Os09g0538000 (Os09g0538000 protein), Oryza sativa [Q69JF3]

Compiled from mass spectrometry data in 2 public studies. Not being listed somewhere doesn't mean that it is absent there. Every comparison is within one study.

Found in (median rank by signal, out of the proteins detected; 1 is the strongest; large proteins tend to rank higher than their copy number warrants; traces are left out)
• leaf (Oryza sativa with Schizotetranychus oryzae)  no. 130 of 510 (1 study)
• shoot (Oryza sativa with Rhizoctonia solani)  no. 1900 of 4300 (1 study)
• shoot  no. 2600 of 4300 (1 study)

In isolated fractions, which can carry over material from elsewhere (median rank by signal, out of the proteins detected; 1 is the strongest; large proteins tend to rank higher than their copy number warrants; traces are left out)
• shoot, extracellular vesicles  no. 890 of 3900 (1 study)

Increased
• leaves of greenhouse-grown Oryza sativa cv. Nipponbare plants; Schizotetranychus oryzae infestation vs control: 4.4x (n=3)